## A0A090XAP8 (Putative leucine-rich acidic nuclear protein) in Ixodes ricinus

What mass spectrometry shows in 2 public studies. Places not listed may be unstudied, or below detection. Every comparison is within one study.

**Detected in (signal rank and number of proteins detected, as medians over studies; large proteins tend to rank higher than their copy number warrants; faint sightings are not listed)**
  midgut: no. 440 of 930 (2 studies, 390 to 500)

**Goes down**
  1 day of feeding vs unfed, in midgut of adult female Ixodes ricinus ticks: 2.5x (n=3)
  3 days of feeding vs unfed, in midgut of adult female Ixodes ricinus ticks: 3x (n=3)
  6 days after detachment vs unfed, in midgut of adult female Ixodes ricinus ticks: 2.2x (n=3)